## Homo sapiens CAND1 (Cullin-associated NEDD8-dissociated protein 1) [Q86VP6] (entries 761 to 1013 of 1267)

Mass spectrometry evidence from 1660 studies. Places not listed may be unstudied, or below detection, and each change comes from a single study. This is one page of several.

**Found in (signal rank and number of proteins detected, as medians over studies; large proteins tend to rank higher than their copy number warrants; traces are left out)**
left atrial appendage	no. 560 of 2200 (1 study)
OV81.2 cells	no. 1000 of 7200 (1 study)
C3A cells	no. 710 of 3400 (1 study)
carotid artery	no. 430 of 1300 (2 studies, 260 to 600)
placenta	no. 480 of 1600 (3 studies, 270 to 850)
right atrium	no. 880 of 5200 (2 studies, 610 to 1100)
CaOV3 cells	no. 860 of 5000 (1 study)
esophageal epithelium	no. 610 of 2500 (1 study)
triple-negative breast cancer cells	no. 580 of 2300 (1 study)
Huh-7 Lunet cells	no. 640 of 2700 (1 study)
wound fluid	no. 340 of 750 (1 study)
head and neck squamous cell carcinoma tumor	no. 1200 of 9200 (1 study)
cytotrophoblast progenitor cells	no. 680 of 2900 (1 study)
menstrual blood-derived mesenchymal stem cells	no. 450 of 1300 (1 study)
trigeminal ganglion	no. 600 of 2300 (1 study)
kidney	no. 700 of 3000 (9 studies, middle half 500 to 760)
OVCAR-3 cells	no. 1100 of 7300 (3 studies, 280 to 1300)
pancreatic ductal adenocarcinoma cells	no. 490 of 1400 (1 study)
primary hepatocytes	no. 920 of 4900 (3 studies, 740 to 940)
spleen	no. 750 of 3200 (1 study)
Caki-1 cells	no. 550 of 1700 (2 studies, 300 to 800)
circulating osteoprogenitor cells	no. 710 of 2900 (1 study)
placental villi (Homo sapiens with Zika virus)	no. 760 of 3200 (1 study)
peripheral nerve	no. 280 of 450 (1 study)
cartilage	no. 330 of 620 (1 study)
adipose-derived stem cells	no. 740 of 3100 (1 study)
gastric tumor tissue immune cells	no. 550 of 1600 (1 study)
bronchoalveolar lavage fluid (Homo sapiens with Severe acute respiratory syndrome coronavirus 2)	no. 370 of 720 (1 study)
drain fluid	no. 520 of 1500 (1 study)
HMEC-1 cells	no. 790 of 3300 (1 study)
monocyte-derived macrophages	no. 850 of 3900 (10 studies, middle half 420 to 1200)
skull bone marrow	no. 910 of 4300 (1 study)
semen	no. 490 of 1300 (2 studies, 390 to 590)
cardiac microtissue	no. 800 of 3300 (1 study)
RT-112 cells	no. 710 of 2600 (2 studies, 110 to 1300)
embryo	no. 480 of 1200 (1 study)
EBC-1 cells	no. 990 of 5000 (2 studies, 890 to 1100)
monocytes	no. 760 of 2900 (4 studies, 370 to 940)
H1944 cells	no. 730 of 2700 (1 study)
MCF7-TR cells	no. 500 of 1300 (1 study)
left atrium	no. 1000 of 5300 (1 study)
3D intestinal model (Homo sapiens with Entamoeba histolytica)	no. 500 of 1200 (1 study)
HepaRG cells	no. 670 of 2200 (3 studies, 300 to 1000)
SCC-25 cells	no. 820 of 3300 (1 study)
pelvis	no. 1100 of 5400 (1 study)
femoral artery	no. 870 of 3600 (1 study)
anus	no. 730 of 2600 (1 study)
lymph node	no. 650 of 2000 (1 study)
hepatocyte spheroids	no. 820 of 3200 (3 studies, 710 to 1300)
3D intestinal model	no. 480 of 1100 (1 study)
vertebra	no. 1100 of 5700 (1 study)
CHP-212 cells	no. 640 of 1900 (1 study)
maternal-fetal contact region	no. 510 of 1200 (1 study)
endometrial organoids	no. 480 of 1100 (1 study)
intermediate monocytes	no. 950 of 4100 (1 study)
nasal secretions	no. 560 of 1400 (1 study)
intestine	no. 770 of 2600 (1 study)
sural nerve	no. 460 of 920 (1 study)
lung adenocarcinoma cells	no. 1300 of 7100 (2 studies, 490 to 2100)
skeletal muscle organoids	no. 460 of 920 (1 study)
temporal artery	no. 990 of 4200 (1 study)
choroid plexus organoids	no. 1200 of 6300 (1 study)
placental villi	no. 880 of 3200 (1 study)
brain parenchyma	no. 370 of 570 (1 study)
vestibular schwannoma	no. 360 of 530 (1 study)
differentiated SH-SY5Y cells	no. 580 of 1300 (1 study)
liver spheroids	no. 980 of 3700 (2 studies, 960 to 1000)
epidermal keratinocytes	no. 870 of 2900 (3 studies, 450 to 1000)
surgical drain fluid	no. 660 of 1700 (1 study)
N/TERT-1 keratinocytes	no. 1300 of 6900 (1 study)
inner limiting membrane	no. 420 of 670 (1 study)
HCC38 cells	no. 500 of 960 (1 study)
Huh7 cells (Homo sapiens with Zika virus)	no. 690 of 1800 (1 study)
H1975 cells	no. 900 of 3000 (1 study)
lung alveoli	no. 670 of 1700 (1 study)
soleus muscle	no. 1100 of 4700 (2 studies, 190 to 2100)
bile	no. 740 of 2000 (2 studies, 690 to 800)
mature scar	no. 630 of 1400 (1 study)
saliva (microbial community with Homo sapiens)	no. 570 of 1100 (1 study)
HEK293T cells (Homo sapiens with Human immunodeficiency virus 2)	no. 490 of 820 (1 study)
left ventricle	no. 1200 of 5000 (5 studies, 690 to 1700)
gastric tumor stroma	no. 680 of 1500 (1 study)
Huh7 cells (Homo sapiens with Dengue virus)	no. 740 of 1800 (1 study)
thyroid	no. 770 of 1900 (3 studies, 450 to 880)
skin dermal-epidermal junction	no. 530 of 920 (1 study)
LN-18 cells	no. 840 of 2300 (1 study)
iPSC-derived neural stem cells	no. 680 of 1500 (1 study)
thrombus	no. 740 of 1800 (2 studies, 650 to 840)
iPSC-derived neural stem cells (Homo sapiens with Dengue virus)	no. 680 of 1500 (1 study)
WM-266-4 cells	no. 890 of 2500 (1 study)
occipital artery	no. 1200 of 4200 (1 study)
aortic valve	no. 1100 of 3800 (1 study)
seminal plasma	no. 510 of 780 (1 study)
iPSC-derived neural stem cells (Homo sapiens with Zika virus)	no. 720 of 1500 (1 study)
iPSC-derived skeletal muscle cells	no. 640 of 1200 (1 study)
follicular fluid	no. 590 of 980 (1 study)
muscle-tendon tissue	no. 1000 of 3000 (1 study)
bronchoalveolar lavage fluid	no. 830 of 1900 (4 studies, 470 to 1100)
dermal interstitial fluid	no. 690 of 1300 (1 study)
ileal surface epithelium	no. 630 of 1100 (1 study)
left ventricle myocardium	no. 1000 of 2700 (1 study)
sputum	no. 920 of 2200 (2 studies, 850 to 980)
appendix	no. 880 of 2000 (1 study)
HCT-15 cells	no. 1500 of 5900 (2 studies, 420 to 2600)
right atrial appendage	no. 1300 of 3900 (1 study)
rectal cancer	no. 1300 of 4000 (1 study)
bone marrow	no. 1300 of 3800 (2 studies, 1200 to 1300)
right ventricle myocardium	no. 1100 of 2600 (1 study)
kidney tubules	no. 1500 of 5000 (1 study)
skull	no. 1400 of 4200 (2 studies, 1000 to 1700)
saliva	no. 730 of 1200 (1 study)
heart	no. 1300 of 3500 (4 studies, 260 to 1700)
myocardium	no. 1200 of 2800 (1 study)
MDA-MB-436 cells	no. 900 of 1600 (1 study)
CuFi-5 cells	no. 1300 of 3700 (1 study)
HSC-6 cells	no. 1300 of 3200 (1 study)
Huh7 cells (Homo sapiens with Poliovirus)	no. 940 of 1800 (1 study)
duodenum	no. 830 of 1300 (2 studies, 750 to 910)
pelvis bone marrow	no. 1700 of 5500 (1 study)
epiretinal membrane	no. 780 of 1200 (1 study)
tubulointerstitium	no. 840 of 1300 (1 study)
intracellular in epithelial cells (Pseudomonas aeruginosa with Homo sapiens)	no. 1600 of 4200 (1 study)
MDA-MB-435 cells	no. 1100 of 2000 (1 study)
alveolar type 2 epithelial cells	no. 1300 of 2600 (1 study)
amniotic fluid cells	no. 1000 of 1800 (3 studies, 910 to 1400)
decidua	no. 1100 of 1900 (1 study)
skeletal muscle	no. 1200 of 2300 (14 studies, middle half 960 to 1400)
stratum corneum	no. 1500 of 3500 (1 study)
melanoma tumor	no. 1400 of 2700 (1 study)
tumor-associated macrophages	no. 1900 of 4700 (2 studies, 680 to 3100)
vertebra bone marrow	no. 2100 of 5400 (1 study)
type 2 skeletal muscle fibers	no. 1200 of 1900 (1 study)
PEO1 cells	no. 2300 of 6300 (1 study)
interventricular septum	no. 2100 of 5400 (1 study)
OV231 cells	no. 2500 of 7200 (1 study)
dental plaque (microbial community with Homo sapiens)	no. 1500 of 2500 (1 study)
OE19 cells	no. 2000 of 3200 (1 study)

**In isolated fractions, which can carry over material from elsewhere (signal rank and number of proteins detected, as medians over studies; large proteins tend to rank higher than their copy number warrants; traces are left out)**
fetal cortex cerebroids, insoluble extracellular matrix fraction	no. 21 of 2500 (1 study)
LNCaP cells, extracellular vesicles	no. 67 of 3800 (1 study)
RT4 cells, amyloid fraction	no. 39 of 1300 (1 study)
SHEP21N cells, membranes	no. 62 of 3200 (1 study)
Huh7 cells, culture medium	no. 48 of 1400 (1 study)
HEK293 cells, soluble fraction	no. 91 of 4300 (1 study)
iPSC-derived cortical neurons, insoluble fraction	no. 81 of 3200 (1 study)
cerebrospinal fluid, extracellular vesicles	no. 32 of 470 (1 study)
MDA-MB-231 cells, sheddome supernatant	no. 71 of 2100 (1 study)
HEK293T cells, FUS droplets	no. 78 of 2400 (1 study)
HEK293 cells, cytosol	no. 77 of 2200 (2 studies, 72 to 82)
HEK293 cells, polysome fractions 9-10	no. 89 of 2900 (1 study)
HT-1197 cells, amyloid fraction	no. 64 of 1500 (1 study)
Huh7 cells, cytoplasm	no. 130 of 5700 (1 study)
fibroblasts, cytosol (Homo sapiens with Murine respirovirus)	no. 130 of 5900 (1 study)
fibroblasts, cytosol	no. 140 of 6100 (1 study)
JEG-3 cells, extracellular vesicles (Homo sapiens with Zika virus)	no. 71 of 1600 (1 study)
DiFi cells, extracellular nanoparticles	no. 64 of 1300 (1 study)
786-O cells, extracellular vesicles	no. 48 of 690 (1 study)
frontal cortex, high-speed pellet	no. 61 of 1100 (1 study)
angular gyrus, Sarkosyl-soluble fraction	no. 120 of 4000 (1 study)
lung cancer cell lines, culture medium	no. 130 of 4100 (1 study)
K562 cells, NP-40-soluble fraction	no. 150 of 5400 (1 study)
PANC-1 cells, cell surface	no. 77 of 1400 (1 study)
Ewing sarcoma xenograft tumors, plasma membrane (Homo sapiens with Mus musculus)	no. 87 of 1800 (1 study)
red blood cells, membranes	no. 68 of 1100 (1 study)
HEK293T cells, gel filtration complex fractions	no. 81 of 1500 (1 study)
pancreatic cancer cell lines, culture medium	no. 130 of 4100 (1 study)
primary NK cells, extracellular vesicles	no. 87 of 1700 (1 study)
ARH-77 cells, cell surface	no. 110 of 2500 (1 study)
Expi293F cells, extracellular vesicles	no. 120 of 2900 (1 study)
plasma cells, cell surface	no. 140 of 3500 (1 study)
white matter, extracellular vesicles	no. 140 of 3500 (1 study)
hippocampus, RIPA buffer extract	no. 160 of 4200 (1 study)
RKO cells, culture medium	no. 120 of 2200 (1 study)
HEK293 cells, culture medium	no. 130 of 2500 (1 study)
cerebral cortex, synaptoneurosomes	no. 190 of 5400 (1 study)
colorectal cancer cell lines, culture medium	no. 170 of 4100 (1 study)
MT-2 cells, culture medium (Homo sapiens with human T-lymphotropic virus 1)	no. 77 of 830 (1 study)
H522 cells, culture medium	no. 96 of 1300 (1 study)
brain, total lysate	no. 89 of 1100 (1 study)
H2228 cells, culture medium	no. 100 of 1300 (1 study)
JEG-3 cells, extracellular vesicles	no. 110 of 1600 (1 study)
iPSC-derived astrocytes, culture medium	no. 160 of 3100 (1 study)
HEK293 cells, polysome fractions 11-20	no. 130 of 2300 (1 study)
AMO-1 cells, cell surface	no. 150 of 2600 (3 studies, 68 to 250)
cancer-associated fibroblasts, culture medium	no. 180 of 4100 (1 study)
spinal cord, synaptoneurosomes	no. 220 of 5500 (1 study)
HCT116 cells, cytoplasm	no. 170 of 3000 (2 studies, 88 to 250)
RPMI 8226 cells, cell surface	no. 170 of 2900 (2 studies, 160 to 180)
MM.1S cells, cell surface	no. 170 of 2900 (1 study)
KM12L4a cells, culture medium	no. 170 of 2700 (1 study)
HBEC34-KT cells, culture medium	no. 230 of 5000 (1 study)
LAPC-4 cells, extracellular vesicles	no. 240 of 5600 (1 study)
hippocampus, lysis buffer extract	no. 220 of 4300 (1 study)
fetal cortex cerebroids, cellular CHAPS-soluble fraction	no. 170 of 2700 (1 study)
H1703 cells, culture medium	no. 110 of 1100 (1 study)
HBEC3-KT cells, culture medium	no. 72 of 460 (1 study)
L363 cells, cell surface	no. 180 of 3000 (1 study)
EBV B lymphoblastoid cells, cell surface	no. 180 of 2700 (1 study)
metastatic melanoma tissue, extracellular vesicles	no. 270 of 6000 (1 study)
KOPN-8 cells, cell surface	no. 160 of 2100 (1 study)
naive pluripotent stem cells, chromatin	no. 260 of 5600 (1 study)
BEL-1 cells, cell surface	no. 170 of 2300 (1 study)
HEK293T cells, culture medium	no. 140 of 1600 (1 study)
HF-TERT fibroblasts, cell surface (Homo sapiens with human cytomegalovirus)	no. 140 of 1700 (1 study)
H3255 cells, culture medium	no. 110 of 840 (1 study)
T128 cells, cell surface	no. 190 of 2800 (1 study)
retina, extracellular vesicles	no. 130 of 1300 (1 study)
fibroblasts, nucleus	no. 300 of 6600 (1 study)
IMR-90 cells, insoluble fraction	no. 320 of 7300 (1 study)
fibroblasts, nucleus (Homo sapiens with Murine respirovirus)	no. 310 of 6600 (1 study)
HPDE cells, culture medium	no. 170 of 2000 (1 study)
MCF-7 cells, extracellular vesicles	no. 180 of 2100 (3 studies, 28 to 540)
PC-3 cells, extracellular vesicles	no. 230 of 3600 (1 study)
kidney organoids, cellular fraction	no. 260 of 4100 (1 study)
SiHa cells, cytoplasm	no. 180 of 2200 (1 study)
PANC-1 cells, extracellular vesicles	no. 200 of 2500 (1 study)
REH cells, cell surface	no. 200 of 2300 (1 study)
retina, RIPA buffer extract	no. 280 of 4600 (1 study)
HEK293F cells, cytoplasm	no. 310 of 5700 (1 study)
H1975 cells, culture medium	no. 130 of 920 (2 studies, 100 to 150)
lens, urea-insoluble fraction	no. 84 of 400 (1 study)
glioblastoma cells, culture medium	no. 210 of 2300 (2 studies, 110 to 300)
SK-BR-3 cells, membranes	no. 210 of 2500 (1 study)
bronchoalveolar lavage fluid, depleted of abundant proteins	no. 180 of 1700 (1 study)
angular gyrus, sarkosyl-insoluble fraction	no. 380 of 7500 (1 study)
RS4;11 cells, cell surface	no. 230 of 2600 (1 study)
foreskin fibroblasts, cytoplasm	no. 340 of 5900 (1 study)
HCC4011 cells, culture medium	no. 130 of 850 (1 study)
BV-173 cells, cell surface	no. 220 of 2500 (1 study)
HFFF-TERT fibroblasts, cell surface	no. 190 of 1900 (2 studies, 140 to 240)
lung microvascular endothelial cells, culture medium	no. 78 of 300 (1 study)
skin, cellular extract	no. 180 of 1500 (1 study)
PANC-1 cells, culture medium	no. 220 of 2200 (2 studies, 160 to 270)
HCT116 cells, membranes	no. 260 of 3100 (2 studies, 220 to 290)
HEK293T cells, REEP5-positive ER membrane vesicles	no. 280 of 3700 (1 study)
blood, depleted of abundant proteins	no. 120 of 710 (1 study)
P493-6 cells, membranes	no. 250 of 2700 (1 study)
Jurkat cells, extracellular vesicles	no. 260 of 3100 (2 studies, 200 to 330)
HCC4006 cells, culture medium	no. 140 of 850 (1 study)
LS1034 cells, culture medium	no. 360 of 5700 (1 study)
HEK293T cells, microsomes	no. 390 of 6400 (1 study)
HIPEC cells, extracellular vesicles (Homo sapiens with Human betaherpesvirus 5)	no. 230 of 2300 (1 study)
HUVEC, culture medium	no. 270 of 3100 (1 study)
substantia nigra pars compacta, neuromelanin granules	no. 170 of 1200 (1 study)
brain, extracellular vesicles	no. 240 of 2400 (2 studies, 230 to 260)
pancreatic ductal adenocarcinoma cells, secretome	no. 280 of 3100 (1 study)
pancreatic stellate cells, cell surface	no. 210 of 1800 (1 study)
N/TERT keratinocytes, cell surface	no. 270 of 2800 (1 study)
HEK293F cells, cytosol	no. 270 of 2900 (1 study)
cerebral organoids, extracellular vesicles	no. 180 of 1300 (1 study)
MHCCLM3 cells, extracellular vesicles	no. 190 of 1500 (1 study)
MOLM-14 cells, extracellular vesicles	no. 270 of 2800 (1 study)
iPSC-derived motor neurons, synaptosomes	no. 290 of 3300 (1 study)
fetal cortex cerebroids, soluble ECM fraction	no. 270 of 2800 (1 study)